# Mus musculus Mto1 (5-taurinomethyluridine-[tRNA] synthase subunit MTO1, mitochondrial)

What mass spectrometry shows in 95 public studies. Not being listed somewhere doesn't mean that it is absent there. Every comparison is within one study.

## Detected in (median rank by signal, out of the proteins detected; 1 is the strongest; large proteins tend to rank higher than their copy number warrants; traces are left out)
• MIN6 cells; #1300 of 8300 (1 study)
• brain endothelial cells; #2100 of 7200 (1 study)
• cardiomyocytes; #2000 of 5800 (2 studies, 1900 to 2200)
• hippocampal neurons; #2400 of 8000 (1 study)
• ML-1 cells; #2600 of 7000 (1 study)
• oocytes; #2100 of 3700 (3 studies, 2000 to 3300)
• striatum; #3600 of 8800 (1 study)
• activated CD4+ T cells; #2700 of 4800 (1 study)
• brown adipose tissue; #3000 of 6000 (4 studies, 2900 to 3200)
• cerebral cortex; #3600 of 8600 (1 study)
• MH22a cells; #3100 of 6300 (1 study)
• heart; #2900 of 5200 (6 studies, 2200 to 3300)
• N9 microglia; #3300 of 6300 (1 study)
• Th17 cells; #3200 of 6000 (1 study)
• kidney; #3300 of 6200 (6 studies, 2800 to 5300)
• left ventricle; #3000 of 5000 (2 studies, 2900 to 3000)
• heart left ventricle; #2800 of 4200 (1 study)
• IMG microglial cells; #3900 of 7700 (2 studies, 3000 to 4800)
• right ventricle; #3100 of 4800 (2 studies, 2800 to 3400)
• spinal cord; #3700 of 6900 (1 study)
• Hepa 1-6 cells; #3900 of 7800 (1 study)
• cortical neurons; #4000 of 7700 (2 studies, 3300 to 4700)
• thoracic aorta; #4000 of 7900 (1 study)
• embryonic stem cells; #4000 of 7000 (6 studies, 1500 to 5300)
• CD8+ T cells; #4200 of 7700 (1 study)
• thalamus; #4500 of 8800 (1 study)
• T cells; #4200 of 7400 (1 study)
• hepatocytes; #4100 of 7100 (2 studies, 3500 to 4700)
• diaphragm; #3900 of 6100 (1 study)
• BV-2 cells; #4400 of 7100 (2 studies, 3800 to 4900)
• hepatoma cells; #4800 of 8600 (1 study)
• adipose tissue; #4300 of 6500 (1 study)
• NSC-34 cells; #4300 of 6300 (1 study)
• blood progenitor cells; #4900 of 8300 (1 study)
• liver; #4800 of 7900 (7 studies, 3800 to 5900)
• hippocampus; #4800 of 8000 (2 studies, 4300 to 5300)
• kidney tubules; #4400 of 6600 (1 study)
• hematopoietic progenitor cells; #4400 of 6600 (1 study)
• brain; #5000 of 8000 (6 studies, 2200 to 5800)
• B cells; #4900 of 7500 (1 study)
• colon epithelial cells; #5200 of 7700 (1 study)
• subcutaneous adipose tissue; #5600 of 8700 (1 study)
• visceral adipose tissue; #5700 of 8700 (1 study)
• forebrain; #5300 of 7600 (1 study)
• primary neurons; #5800 of 9200 (1 study)

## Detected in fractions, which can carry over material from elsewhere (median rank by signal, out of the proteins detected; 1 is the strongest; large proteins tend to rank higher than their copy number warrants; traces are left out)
• heart, mitochondria; #700 of 3000 (1 study)
• bone marrow, membranes; #2500 of 8900 (1 study)

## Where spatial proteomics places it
• mitochondrion; E14TG2a cells

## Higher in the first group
• primary B cells from mouse lymph nodes | activated vs naive | 1.5x (n=3)
• brain of C57BL/6J mice | 4 weeks vs 1 week of age | 1.6x (n=9)
• primary CD4+ T cells from mice transduced with an empty vector | CD3/CD28 activation for 48 h vs non-stimulated, empty vector | 1.5x (n=4)
• mouse embryonic fibroblasts and early iPSC colonies during reprogramming with Yamanaka factors | CYLD-deficient vs wild-type, day 4 of reprogramming | 1.7x (n=3)
• mouse embryonic fibroblasts and early iPSC colonies during reprogramming with Yamanaka factors | day 3 vs day 0 of reprogramming, CYLD-deficient | 2.1x (n=3)
• primary hepatocytes isolated from mouse liver, cultured | Lrrc58 siRNA A vs scramble siRNA | 1.4x (n=5)
• kidney of C57BL/6J mice | 4 weeks vs 1 week of age | 2.2x (n=10)
• liver of mice | liver-specific Lonp1 knockout vs wild type | 4.6x (n=3)
• oocytes isolated from mouse ovaries | postnatal day 5 vs day 2 | 1.6x (n=6)
• subcutaneous white adipose tissue of male C57BL/6J mice | cold (5 °C) vs thermoneutral (30 °C), 3 weeks | 3.2x (n=5)

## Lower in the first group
• brown adipose tissue of adult mice | germline Ucp1 knockout vs wild type | 1.6x (n=8)
• brown adipose tissue of mice | Emc3 knockout vs floxed control | 1.6x (n=3)
• EpCAM+ colonic epithelial cells sorted from distal colon of C57BL/6 mice | C. rodentium-attached vs non-attached cells, wild-type infection at 6 dpi | 1.4x (n=3)
• in vitro activated cytotoxic T lymphocytes from mouse, maintained in IL-2 | Usp30 knockout vs wild type, IL-2 maintained | quantified only in WT IL-2 (n=4)
• in vitro activated cytotoxic T lymphocytes from mouse, maintained in IL-2 | Usp30 knockout vs wild type, both restimulated with anti-CD3 for 4.5 h | 3.7x (n=4)
• heart tissue of mice | heterozygous Chchd10 mutant knock-in vs wild type | 1.3x (n=4)
• NP-40 soluble fraction of left ventricles of 14-17 week old mice | Rbm20 P635L knock-in vs wild type | 1.4x (n=6)
• NP-40 soluble fraction of left ventricles of 14-17 week old mice | Rbm20 R636Q knock-in vs wild type | 1.6x (n=6)
• immortalized adult-derived mouse microglial (IMG) cells | LPS (24 h) vs untreated, in wild type cells | 2x (n=3)
• immortalized adult-derived mouse microglial (IMG) cells | LPS (24 h) vs untreated, in Kdm5b knockout cells | 1.6x (n=3)
• immortalized bone-marrow-derived macrophages from mice | Pam3CSK4 priming then transfected Kdo2-lipid A vs untreated | quantified only in Untreated (n=3)
• immortalized bone-marrow-derived macrophages from mice | Pam3CSK4 priming then transfected lipid IVa vs untreated | quantified only in Untreated (n=3)
• left ventricle of adult mice | high-fat diet, L-NAME and chronic hypoxia vs standard chow diet | 1.9x (n=5)
• livers of adult female mice after 24 h fasting | hepatocyte Tsc1 knockout vs wild type | 1.5x (n=4)
• livers of adult female mice after 24 h fasting | hepatocyte Tsc1 knockout with RagA GTP vs wild type | 1.6x (n=4)
• macrophages differentiated in culture from mouse Hoxb8 progenitors with M-CSF | poly(I:C) (10 µg/ml, 24 h) vs untrained | quantified only in untrained (n=4)
• oocyte-like cells (mini-oocytes) induced in culture from mouse embryonic stem cells vs fully grown oocytes collected from ovaries of mice | 4F mini-oocytes (day 21) vs in vivo fully grown oocytes | 2.4x (n=3)
• oocyte-like cells (mini-oocytes) induced in culture from mouse embryonic stem cells vs fully grown oocytes collected from ovaries of mice | 8F mini-oocytes (day 21) vs in vivo fully grown oocytes | 1.9x (n=3)
• mouse RAW264.7 macrophage cell line | IFN-γ and LPS (24 h) vs untreated | 6.5x (n=3, technical repeats)
• RAW264.7-Dox-Cas9 mouse macrophage cells with Cas9 induced by doxycycline | Psmb7 knockout vs ROSA control knockout, both stimulated with LPS | 1.5x (n=3)
• right ventricle of adult mice | high-fat diet, L-NAME and chronic hypoxia vs standard chow diet | 1.8x (n=4)
• subcutaneous white adipose tissue of adult male C57BL/6 mice | high-fat diet vs control diet | 2.8x (n=6)

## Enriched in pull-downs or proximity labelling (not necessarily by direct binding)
• immunoprecipitates from mouse olfactory bulb extract | anti-α1 IP vs anti-Gria2/3 control IP | 2.4x (n=4)